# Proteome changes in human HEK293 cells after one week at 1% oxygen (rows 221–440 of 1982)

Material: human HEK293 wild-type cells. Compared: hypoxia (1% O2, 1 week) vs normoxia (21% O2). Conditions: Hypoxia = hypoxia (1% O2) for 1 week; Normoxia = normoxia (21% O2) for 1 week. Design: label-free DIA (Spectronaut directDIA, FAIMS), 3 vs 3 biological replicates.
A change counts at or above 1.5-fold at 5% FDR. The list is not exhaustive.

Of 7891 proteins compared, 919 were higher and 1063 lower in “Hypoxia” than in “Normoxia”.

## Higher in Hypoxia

| gene | fold change | same direction in |
| --- | --- | --- |
| TAGLN | 2.9× | 3/3 |
| LETMD1 | 2.9× | 3/3 |
| ACTBL2 | 2.9× | 3/3 |
| JUND | 2.9× | 3/3 |
| RND3 | 2.9× | 3/3 |
| SLC25A25 | 2.8× | 3/3 |
| PYCR1 | 2.8× | 3/3 |
| LAMC2 | 2.8× | 3/3 |
| FRMPD4 | 2.8× | 2/2 |
| GPRC5A | 2.8× | 3/3 |
| IDS | 2.8× | 3/3 |
| CARMIL2 | 2.8× | 3/3 |
| SIGMAR1 | 2.8× | 3/3 |
| SDHAF1 | 2.8× | 3/3 |
| MCAM | 2.8× | 3/3 |
| KRT8 | 2.7× | 3/3 |
| DCUN1D3 | 2.7× | 3/3 |
| CEBPB | 2.7× | 3/3 |
| SLC25A19 | 2.7× | 3/3 |
| ZNF581 | 2.7× | 3/3 |
| SIAE | 2.7× | 3/3 |
| SLBP | 2.7× | 3/3 |
| NDUFAF2 | 2.7× | 3/3 |
| SLC25A36 | 2.7× | 3/3 |
| APOBEC3B | 2.7× | 3/3 |
| CRABP1 | 2.7× | 3/3 |
| PML | 2.7× | 3/3 |
| L1CAM | 2.6× | 3/3 |
| HSPB8 | 2.6× | 3/3 |
| ZC3H8 | 2.6× | 3/3 |
| TST | 2.6× | 3/3 |
| RTN2 | 2.6× | 3/3 |
| PPTC7 | 2.6× | 3/3 |
| ARK2N | 2.6× | 3/3 |
| MTARC2 | 2.6× | 3/3 |
| CEP68 | 2.6× | 3/3 |
| SLC25A38 | 2.6× | 3/3 |
| UQCC4 | 2.6× | 3/3 |
| NOSIP | 2.6× | 3/3 |
| ATAD3B | 2.6× | 3/3 |
| TROAP | 2.6× | 3/3 |
| IFRD1 | 2.6× | 3/3 |
| TRMT1 | 2.6× | 3/3 |
| MAFG | 2.5× | 3/3 |
| MON1B | 2.5× | 3/3 |
| FTH1 | 2.5× | 3/3 |
| NCKAP5L | 2.5× | 3/3 |
| GAN | 2.5× | 3/3 |
| FAM210A | 2.5× | 3/3 |
| DDX11 | 2.5× | 3/3 |
| EPHA2 | 2.5× | 3/3 |
| MRS2 | 2.5× | 3/3 |
| SESN2 | 2.5× | 3/3 |
| RAB6D | 2.5× | 3/3 |
| TGFB1 | 2.5× | 3/3 |
| CYCS | 2.5× | 3/3 |
| APOE | 2.5× | 3/3 |
| NES | 2.5× | 3/3 |
| ZNF574 | 2.4× | 3/3 |
| STX3 | 2.4× | 3/3 |
| IRF2BP1 | 2.4× | 3/3 |
| MICAL2 | 2.4× | 3/3 |
| SLC27A6 | 2.4× | 3/3 |
| HACD2 | 2.4× | 2/2 |
| ARL10 | 2.4× | 3/3 |
| ASS1 | 2.4× | 3/3 |
| TWNK | 2.4× | 3/3 |
| PLBD1 | 2.4× | 3/3 |
| NEXN | 2.4× | 3/3 |
| RMND1 | 2.4× | 3/3 |
| TIMM44 | 2.4× | 3/3 |
| SERPINB9 | 2.4× | 3/3 |
| COX15 | 2.4× | 3/3 |

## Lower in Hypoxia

| gene | fold change | same direction in |
| --- | --- | --- |
| TCAF1 | 3× | 3/3 |
| RRAGB | 3× | 3/3 |
| GOLM2 | 3× | 3/3 |
| GABARAPL2 | 3× | 3/3 |
| P3H2 | 3× | 3/3 |
| BTBD9 | 2.9× | 3/3 |
| CPE | 2.9× | 3/3 |
| CNOT8 | 2.9× | 3/3 |
| GPC4 | 2.9× | 3/3 |
| RBM3 | 2.9× | 3/3 |
| RADX | 2.9× | 3/3 |
| PIK3R1 | 2.9× | 3/3 |
| STRADB | 2.9× | 2/2 |
| CNTNAP1 | 2.9× | 2/2 |
| UBXN2B | 2.9× | 2/2 |
| FANCG | 2.8× | 3/3 |
| COCH | 2.8× | 3/3 |
| USP1 | 2.8× | 3/3 |
| TCF25 | 2.8× | 3/3 |
| ANOS1 | 2.8× | 3/3 |
| LRP5 | 2.8× | 2/2 |
| TPGS1 | 2.8× | 2/2 |
| SKP2 | 2.8× | 3/3 |
| VANGL2 | 2.8× | 3/3 |
| FOXRED2 | 2.8× | 3/3 |
| ADAM22 | 2.8× | 2/2 |
| SYNE2 | 2.8× | 3/3 |
| ALKBH7 | 2.8× | 3/3 |
| HID1 | 2.8× | 3/3 |
| HEATR6 | 2.8× | 3/3 |
| AMOT | 2.7× | 3/3 |
| AIRIM | 2.7× | 2/2 |
| PJA2 | 2.7× | 3/3 |
| PIR | 2.7× | 3/3 |
| FBN2 | 2.7× | 3/3 |
| COL14A1 | 2.7× | 3/3 |
| RRM1 | 2.6× | 3/3 |
| CCDC32 | 2.6× | 3/3 |
| RNF128 | 2.6× | 3/3 |
| LAMC1 | 2.6× | 3/3 |
| RIOK2 | 2.6× | 3/3 |
| PCDH7 | 2.6× | 3/3 |
| CGNL1 | 2.6× | 3/3 |
| UBL7 | 2.6× | 3/3 |
| SNAP91 | 2.6× | 2/2 |
| ENDOG | 2.5× | 3/3 |
| VANGL1 | 2.5× | 3/3 |
| SORL1 | 2.5× | 3/3 |
| TMEM131L | 2.5× | 3/3 |
| GMCL1 | 2.5× | 3/3 |
| TMEM132A | 2.5× | 3/3 |
| LGR4 | 2.5× | 2/2 |
| FADS1 | 2.5× | 3/3 |
| MAGED1 | 2.5× | 3/3 |
| SPC24 | 2.5× | 3/3 |
| TANGO6 | 2.5× | 2/2 |
| SCML1 | 2.5× | 2/2 |
| SPC25 | 2.5× | 3/3 |
| KCTD3 | 2.4× | 3/3 |
| TXNDC16 | 2.4× | 3/3 |
| BRWD1 | 2.4× | 3/3 |
| TIMELESS | 2.4× | 3/3 |
| MANEAL | 2.4× | 2/2 |
| SESTD1 | 2.4× | 3/3 |
| MAD2L2 | 2.4× | 3/3 |
| CD99L2 | 2.4× | 3/3 |
| GOLIM4 | 2.4× | 3/3 |
| P4HA2 | 2.4× | 3/3 |
| FAR2 | 2.4× | 2/2 |
| UBE2T | 2.4× | 3/3 |
| ITM2B | 2.4× | 3/3 |
| SLC22A5 | 2.4× | 2/2 |
| LRRC58 | 2.4× | 3/3 |
| SIX5 | 2.4× | 3/3 |

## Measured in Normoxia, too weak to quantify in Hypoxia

| symbol | replicates detected |
| --- | --- |
| NETO2 | 3/3 |
| ASNSD1 | 3/3 |
| PIK3R3 | 3/3 |
| DENND5B | 3/3 |
| DCAF10 | 3/3 |
| ENTPD4 | 3/3 |
| ZNF709 | 3/3 |
| RHBDF1 | 3/3 |
| KLHDC2 | 3/3 |
| PPP1R13B | 3/3 |
| SDCCAG8 | 3/3 |
| SAMD11 | 3/3 |
| ADAM11 | 3/3 |
| CELSR1 | 3/3 |
| PIK3C2B | 3/3 |
| CEP57 | 3/3 |
| APPBP2 | 3/3 |
| BNC2 | 3/3 |
| ASL | 3/3 |
| SENP7 | 3/3 |
| FAT3 | 3/3 |
| RECK | 3/3 |
| RBL1 | 3/3 |
| ROGDI | 3/3 |
| SEMA3A | 3/3 |
| CADPS2 | 3/3 |
| PEX2 | 3/3 |
| NRXN3 | 3/3 |
| SCARA3 | 3/3 |
| CCNE1 | 3/3 |
| ZHX3 | 3/3 |
| NID2 | 3/3 |
| KIT | 3/3 |
| KMT5A | 3/3 |
| NDNF | 3/3 |
| ADGRV1 | 3/3 |
| TMCO3 | 3/3 |
| S1PR1 | 3/3 |
| SEMA3D | 3/3 |
| FAT4 | 3/3 |
| MDGA1 | 3/3 |
| GUCY1A1 | 3/3 |
| EGFL7 | 3/3 |
| SEC14L1 | 3/3 |
| INSIG1 | 3/3 |
| GPRIN3 | 3/3 |
| CXCL16 | 3/3 |
| FBH1 | 3/3 |
| CASP9 | 3/3 |
| RNF150 | 3/3 |
| NPDC1 | 3/3 |
| MTMR4 | 3/3 |
| MAP7D2 | 3/3 |
| MAPKAPK5 | 3/3 |
| CD82 | 3/3 |
| TRPM4 | 3/3 |
| SUSD1 | 3/3 |
| NLGN2 | 3/3 |
| ARHGAP28 | 3/3 |
| BAHCC1 | 3/3 |
| SPON1 | 3/3 |
| LTBP3 | 3/3 |
| PLXNA4 | 3/3 |
| RNF168 | 3/3 |
| CDON | 3/3 |
| ENTREP3 | 3/3 |
| ENTPD6 | 3/3 |
| FANCF | 3/3 |
| ZSCAN20 | 3/3 |
| AHI1 | 3/3 |
| ASTE1 | 3/3 |
| CDKN1B | 3/3 |
| MPHOSPH9 | 3/3 |